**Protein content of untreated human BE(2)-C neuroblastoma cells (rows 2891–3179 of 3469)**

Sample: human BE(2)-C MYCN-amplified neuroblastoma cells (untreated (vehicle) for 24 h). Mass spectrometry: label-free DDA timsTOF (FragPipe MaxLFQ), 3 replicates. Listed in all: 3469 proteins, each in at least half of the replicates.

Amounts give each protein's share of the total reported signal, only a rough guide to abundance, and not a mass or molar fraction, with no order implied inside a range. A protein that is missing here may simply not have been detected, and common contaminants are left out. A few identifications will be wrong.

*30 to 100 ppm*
Gene name,Name
ABRAXAS2,BRISC complex subunit Abraxas 2
ABT1,Activator of basal transcription 1
ACOT13,Acyl-coenzyme A thioesterase 13
AGL,Glycogen debranching enzyme
AGPS,"Alkyldihydroxyacetonephosphate synthase, peroxisomal"
AKR7A2,Aflatoxin B1 aldehyde reductase member 2
ALDH3A2,Aldehyde dehydrogenase family 3 member A2
ALDH4A1,"Delta-1-pyrroline-5-carboxylate dehydrogenase, mitochondrial"
ALDH5A1,"Succinate-semialdehyde dehydrogenase, mitochondrial"
ANKLE2,Ankyrin repeat and LEM domain-containing protein 2
ANLN,Anillin
AP1B1,AP-1 complex subunit beta-1
ARAP1,"Arf-GAP with Rho-GAP domain, ANK repeat and PH domain-containing protein 1"
ARAP3,"Arf-GAP with Rho-GAP domain, ANK repeat and PH domain-containing protein 3"
ARFGAP3,ADP-ribosylation factor GTPase-activating protein 3
ARHGEF7,Rho guanine nucleotide exchange factor 7
ARIH1,E3 ubiquitin-protein ligase ARIH1
BAIAP2,BAR/IMD domain-containing adapter protein 2
BCS1L,Mitochondrial chaperone BCS1
BMI1,Polycomb complex protein BMI-1
BRAP,BRCA1-associated protein
CAMLG,Guided entry of tail-anchored proteins factor CAMLG
CCDC59,Thyroid transcription factor 1-associated protein 26
CCDC71,Coiled-coil domain-containing protein 71
CD2AP,CD2-associated protein
CDC42EP4,Cdc42 effector protein 4
CDK12,Cyclin-dependent kinase 12
CDK9,Cyclin-dependent kinase 9
CDKN2AIPNL,CDKN2AIP N-terminal-like protein
CHAF1A,Chromatin assembly factor 1 subunit A
CHAF1B,Chromatin assembly factor 1 subunit B
CHD1L,Chromodomain-helicase-DNA-binding protein 1-like
CHEK1,Serine/threonine-protein kinase Chk1
CHMP6,Charged multivesicular body protein 6
CLASP2,CLIP-associating protein 2
CLIP1,CAP-Gly domain-containing linker protein 1
CMTR1,Cap-specific mRNA (nucleoside-2'-O-)-methyltransferase 1
CNOT2,CCR4-NOT transcription complex subunit 2
COASY,Bifunctional coenzyme A synthase
COQ5,"2-methoxy-6-polyprenyl-1,4-benzoquinol methylase, mitochondrial"
COQ6,"Ubiquinone biosynthesis monooxygenase COQ6, mitochondrial"
COQ7,"NADPH-dependent 3-demethoxyubiquinone 3-hydroxylase, mitochondrial"
CPS1,"Carbamoyl-phosphate synthase [ammonia], mitochondrial"
CRACD,Capping protein-inhibiting regulator of actin dynamics
CRYZ,Quinone oxidoreductase
CTDP1,RNA polymerase II subunit A C-terminal domain phosphatase
CYP51A1,Lanosterol 14-alpha demethylase
DCPS,m7GpppX diphosphatase
DCX,Neuronal migration protein doublecortin
DDAH2,Putative hydrolase DDAH2
DDX49,Probable ATP-dependent RNA helicase DDX49
DHX29,ATP-dependent RNA helicase DHX29
DIP2B,Disco-interacting protein 2 homolog B
DLG1,Disks large homolog 1
DNAJC19,Mitochondrial import inner membrane translocase subunit TIM14
DNAJC21,DnaJ homolog subfamily C member 21
DNM1,Dynamin-1
DNMT3A,DNA (cytosine-5)-methyltransferase 3A
DNTTIP1,Deoxynucleotidyltransferase terminal-interacting protein 1
DPH2,2-(3-amino-3-carboxypropyl)histidine synthase subunit 2
DRG2,Developmentally-regulated GTP-binding protein 2
ECE1,Endothelin-converting enzyme 1
EGLN1,Egl nine homolog 1
ELP2,Elongator complex protein 2
EPHX2,Bifunctional epoxide hydrolase 2
ERBIN,Erbin
ERLIN1,Erlin-1
EXOC7,Exocyst complex component 7
EXOC8,Exocyst complex component 8
EYA4,Protein phosphatase EYA4
FAF1,FAS-associated factor 1
FAHD1,"Oxaloacetate tautomerase FAHD1, mitochondrial"
FAM3C,Protein FAM3C
FKBP15,FK506-binding protein 15
FKBP2,Peptidyl-prolyl cis-trans isomerase FKBP2
FLAD1,FAD synthase
FSHR,Follicle-stimulating hormone receptor
GABPB1,GA-binding protein subunit beta-1
GATA3,Trans-acting T-cell-specific transcription factor GATA-3
GATAD2A,Transcriptional repressor p66-alpha
GBE1,"1,4-alpha-glucan-branching enzyme"
GEMIN4,Gem-associated protein 4
GFUS,GDP-L-fucose synthase
GID8,Glucose-induced degradation protein 8 homolog
GMPPA,Mannose-1-phosphate guanylyltransferase regulatory subunit alpha
GNG2,Guanine nucleotide-binding protein G(I)/G(S)/G(O) subunit gamma-2
GPAT4,Glycerol-3-phosphate acyltransferase 4
GPATCH8,G patch domain-containing protein 8
GPD1L,Glycerol-3-phosphate dehydrogenase 1-like protein
GPN1,GPN-loop GTPase 1
GPSM1,G-protein-signaling modulator 1
GPX4,Phospholipid hydroperoxide glutathione peroxidase GPX4
GRIPAP1,GRIP1-associated protein 1
GTF2IRD2B,General transcription factor II-I repeat domain-containing protein 2B
GTSE1,G2 and S phase-expressed protein 1
HCCS,Holocytochrome c-type synthase
HDAC1,Histone deacetylase 1
HM13,Signal peptide peptidase
HMGCS2,"Hydroxymethylglutaryl-CoA synthase, mitochondrial"
HSPA2,Heat shock-related 70 kDa protein 2
HTT,Huntingtin
INPP4A,Inositol polyphosphate-4-phosphatase type I A
INSM2,Insulinoma-associated protein 2
INTS4,Integrator complex subunit 4
INTS9,Integrator complex subunit 9
IVNS1ABP,Influenza virus NS1A-binding protein
KALRN,Kalirin
KATNB1,Katanin p80 WD40 repeat-containing subunit B1
KCTD5,BTB/POZ domain-containing protein KCTD5
KIF11,Kinesin-like protein KIF11
KIF5C,Kinesin heavy chain isoform 5C
KIFC1,Kinesin-like protein KIFC1
KLC2,Kinesin light chain 2
KLHDC4,Kelch domain-containing protein 4
KMT2A,Histone-lysine N-methyltransferase 2A
KNOP1,Lysine-rich nucleolar protein 1
LDLR,Low-density lipoprotein receptor
LGMN,Legumain
LPIN1,Phosphatidate phosphatase LPIN1
LRRC40,Leucine-rich repeat-containing protein 40
LRWD1,Leucine-rich repeat and WD repeat-containing protein 1
LSG1,Large subunit GTPase 1 homolog
MACF1,"Microtubule-actin cross-linking factor 1, isoforms 1/2/3/4/5"
MAP4K5,Mitogen-activated protein kinase kinase kinase kinase 5
MARS2,"Methionine--tRNA ligase, mitochondrial"
MAVS,Mitochondrial antiviral-signaling protein
MED20,Mediator of RNA polymerase II transcription subunit 20
MED31,Mediator of RNA polymerase II transcription subunit 31
MEPCE,7SK snRNA methylphosphate capping enzyme
METTL2B,tRNA N(3)-cytidine methyltransferase METTL2B
METTL3,N(6)-adenosine-methyltransferase catalytic subunit METTL3
MINPP1,Multiple inositol polyphosphate phosphatase 1
MLH1,DNA mismatch repair protein Mlh1
MPHOSPH6,M-phase phosphoprotein 6
MPRIP,Myosin phosphatase Rho-interacting protein
MRPL10,Large ribosomal subunit protein uL10m
MRPL16,Large ribosomal subunit protein uL16m
MRPL18,Large ribosomal subunit protein uL18m
MRPL30,Large ribosomal subunit protein uL30m
MRPL42,Large ribosomal subunit protein mL42
MRPS11,Small ribosomal subunit protein uS11m
MRPS16,Small ribosomal subunit protein bS16m
MRPS25,Small ribosomal subunit protein mS25
MTCL1,Microtubule cross-linking factor 1
MTG1,Mitochondrial ribosome-associated GTPase 1
NARS2,Asparaginyl-tRNA synthetase
NBN,Nibrin
NCS1,Neuronal calcium sensor 1
NDUFAF1,"Complex I intermediate-associated protein 30, mitochondrial"
NDUFB3,NADH dehydrogenase [ubiquinone] 1 beta subcomplex subunit 3
NEK9,Serine/threonine-protein kinase Nek9
NEMF,Ribosome quality control complex subunit NEMF
NGDN,Neuroguidin
NME3,Nucleoside diphosphate kinase 3
NPTN,Neuroplastin
NRP1,Neuropilin-1
NT5C2,Cytosolic purine 5'-nucleotidase
NUCB2,Nucleobindin-2
NUDCD3,NudC domain-containing protein 3
NUDT16L1,Tudor-interacting repair regulator protein
NUDT3,Diphosphoinositol polyphosphate phosphohydrolase 1
NUFIP2,FMR1-interacting protein NUFIP2
NUP107,Nuclear pore complex protein Nup107
NUP58,Nucleoporin p58/p45
OAS3,2'-5'-oligoadenylate synthase 3
OCIAD2,OCIA domain-containing protein 2
ODR4,Protein odr-4 homolog
OGFR,Opioid growth factor receptor
ORC5,Origin recognition complex subunit 5
OSBP,Oxysterol-binding protein 1
OSBPL1A,Oxysterol-binding protein-related protein 1
OXSR1,Serine/threonine-protein kinase OSR1
PARN,Poly(A)-specific ribonuclease PARN
PBX1,Pre-B-cell leukemia transcription factor 1
PCIF1,mRNA (2'-O-methyladenosine-N(6)-)-methyltransferase
PCYOX1,Prenylcysteine oxidase 1
PCYOX1L,Prenylcysteine oxidase 1-like
PCYT1A,Choline-phosphate cytidylyltransferase A
PDE12,"2',5'-phosphodiesterase 12"
PEX5,Peroxisomal targeting signal 1 receptor
PHF10,PHD finger protein 10
PLBD2,Putative phospholipase B-like 2
PLEC,Plectin
PLOD1,"Procollagen-lysine,2-oxoglutarate 5-dioxygenase 1"
PLRG1,Pleiotropic regulator 1
PNKP,Bifunctional polynucleotide phosphatase/kinase
PNO1,RNA-binding protein PNO1
POLR1E,DNA-directed RNA polymerase I subunit RPA49
POLRMT,"DNA-directed RNA polymerase, mitochondrial"
PPIG,Peptidyl-prolyl cis-trans isomerase G
PPP1R9B,Neurabin-2
PPWD1,Peptidylprolyl isomerase domain and WD repeat-containing protein 1
PRIM2,DNA primase large subunit
PRTFDC1,Phosphoribosyltransferase domain-containing protein 1
PSMG2,Proteasome assembly chaperone 2
PTPRD,Receptor-type tyrosine-protein phosphatase delta
PTRHD1,Putative peptidyl-tRNA hydrolase PTRHD1
PVR,Poliovirus receptor
QRICH1,Transcriptional regulator QRICH1
QRSL1,"Glutamyl-tRNA(Gln) amidotransferase subunit A, mitochondrial"
QSOX2,Sulfhydryl oxidase 2
RAB4A,Ras-related protein Rab-4A
RAB5B,Ras-related protein Rab-5B
RAB8B,Ras-related protein Rab-8B
RABEPK,Rab9 effector protein with kelch motifs
RBFOX2,RNA binding protein fox-1 homolog 2
RBM15,RNA-binding protein 15
RBM42,RNA-binding protein 42
RCC1L,RCC1-like G exchanging factor-like protein
RDH14,Retinol dehydrogenase 14
RELCH,RAB11-binding protein RELCH
REPS1,RalBP1-associated Eps domain-containing protein 1
RIOK1,Serine/threonine-protein kinase RIO1
RPP30,Ribonuclease P protein subunit p30
RPUSD2,Pseudouridylate synthase RPUSD2
RRP8,Ribosomal RNA-processing protein 8
RSBN1L,Lysine-specific demethylase RSBN1L
SCAF11,Protein SCAF11
SCARB1,Scavenger receptor class B member 1
SCD,Stearoyl-CoA desaturase
SCG2,Secretogranin-2
SEC24B,Protein transport protein Sec24B
SENP3,Sentrin-specific protease 3
SERF2,Small EDRK-rich factor 2
SEZ6L2,Seizure 6-like protein 2
SFSWAP,"Splicing factor, suppressor of white-apricot homolog"
SIN3A,Paired amphipathic helix protein Sin3a
SIPA1L3,Signal-induced proliferation-associated 1-like protein 3
SLC25A1,"Tricarboxylate transport protein, mitochondrial"
SLC25A22,Mitochondrial glutamate carrier 1
SLC25A4,ADP/ATP translocase 1
SLC38A1,Sodium-coupled neutral amino acid symporter 1
SLC39A10,Zinc transporter ZIP10
SMARCA1,SWI/SNF-related matrix-associated actin-dependent regulator of chromatin subfamily A member 1
SMCHD1,Structural maintenance of chromosomes flexible hinge domain-containing protein 1
SMN1,Survival motor neuron protein
SMPD4,Sphingomyelin phosphodiesterase 4
SNAP91,Clathrin coat assembly protein AP180
SOAT1,Sterol O-acyltransferase 1
SRPK2,SRSF protein kinase 2
STK11IP,Serine/threonine-protein kinase 11-interacting protein
STRN,Striatin
STX12,Syntaxin-12
SURF6,Surfeit locus protein 6
TARBP2,RISC-loading complex subunit TARBP2
TBC1D24,TBC1 domain family member 24
TBK1,Serine/threonine-protein kinase TBK1
TCF12,Transcription factor 12
TDP2,Tyrosyl-DNA phosphodiesterase 2
TENM3,Teneurin-3
THNSL1,Threonine synthase-like 1
THOC5,THO complex subunit 5
TIMELESS,Protein timeless homolog
TJP1,Tight junction protein 1
TLE1,Transducin-like enhancer protein 1
TLK2,Serine/threonine-protein kinase tousled-like 2
TM9SF2,Transmembrane 9 superfamily member 2
TMEM209,Transmembrane protein 209
TOR1AIP2,Torsin-1A-interacting protein 2
TRAFD1,TRAF-type zinc finger domain-containing protein 1
TRIM25,E3 ubiquitin/ISG15 ligase TRIM25
TRIM27,Zinc finger protein RFP
TRIP4,Activating signal cointegrator 1
TRMT11,tRNA (guanine(10)-N(2))-methyltransferase TRMT11
TRMT1L,tRNA (guanine(27)-N(2))-dimethyltransferase
TTC1,Tetratricopeptide repeat protein 1
TTC28,Tetratricopeptide repeat protein 28
TXNDC9,Thioredoxin domain-containing protein 9
UBLCP1,Ubiquitin-like domain-containing CTD phosphatase 1
UPF2,Regulator of nonsense transcripts 2
URI1,Unconventional prefoldin RPB5 interactor 1
USP13,Ubiquitin carboxyl-terminal hydrolase 13
USP3,Ubiquitin carboxyl-terminal hydrolase 3
VAMP2,Vesicle-associated membrane protein 2
VPS4B,Vacuolar protein sorting-associated protein 4B
WASF1,Actin-binding protein WASF1
WASHC2C,WASH complex subunit 2C
WASHC4,WASH complex subunit 4
WASL,Actin nucleation-promoting factor WASL
WDCP,WD repeat and coiled-coil-containing protein
WDR46,WD repeat-containing protein 46
WDR70,WD repeat-containing protein 70
WIZ,Protein Wiz
ZCCHC8,Zinc finger CCHC domain-containing protein 8
ZMAT2,Zinc finger matrin-type protein 2
ZMIZ1,Zinc finger MIZ domain-containing protein 1
ZNF532,Zinc finger protein 532
ZNF622,Cytoplasmic 60S subunit biogenesis factor ZNF622
ZPR1,Zinc finger protein ZPR1